**Proline reductase PrdD (prdD) in Clostridioides difficile**

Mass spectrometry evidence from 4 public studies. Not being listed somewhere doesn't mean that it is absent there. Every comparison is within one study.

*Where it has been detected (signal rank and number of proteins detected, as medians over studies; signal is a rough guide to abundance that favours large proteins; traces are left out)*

- cultured cells (Clostridioides difficile with Agathobacter rectalis): no. 630 of 1700 (1 study)
- cultured cells: no. 640 of 1500 (2 studies, 290 to 990)

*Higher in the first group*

- Clostridioides difficile ATCC 9689 cells grown in RCM medium in a transwell bottom chamber | co-culture with Bifidobacterium longum (separated by transwell membrane, 10 h) vs monoculture | 3.1x (n=4)
- Clostridioides difficile 630 grown anaerobically in mGAM medium | co-culture with Agathobacter rectalis vs mono-culture | 1.8x (n=4)

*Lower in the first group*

- spores of Clostridioides difficile 630 vs vegetative cells of Clostridioides difficile 630 grown in culture | spores vs vegetative cells | 3.4x (n=3)